**Arabidopsis thaliana At1g12850/F13K23_8 (At1g12850)**

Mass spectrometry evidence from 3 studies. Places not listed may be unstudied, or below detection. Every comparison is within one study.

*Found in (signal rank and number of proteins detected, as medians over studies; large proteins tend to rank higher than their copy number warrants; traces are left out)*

whole plant [#6800 of 10000 (1 study)]

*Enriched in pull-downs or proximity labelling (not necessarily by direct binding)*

PNET1-TurboID pull-down vs wild type, in streptavidin pull-downs of biotinylated proteins from 4-day-old Arabidopsis thaliana seedlings: quantified only in PNET1-TurboID (n=2)
TurboID-ROP6 pull-down vs TurboID-YFP alone, both mock-treated, in streptavidin pull-downs from 7-day-old Arabidopsis thaliana seedlings expressing TurboID-Venus-ROP6 vs streptavidin pull-downs from 7-day-old Arabidopsis thaliana seedlings expressing TurboID-YFP: quantified only in ROP6 mock (n=3)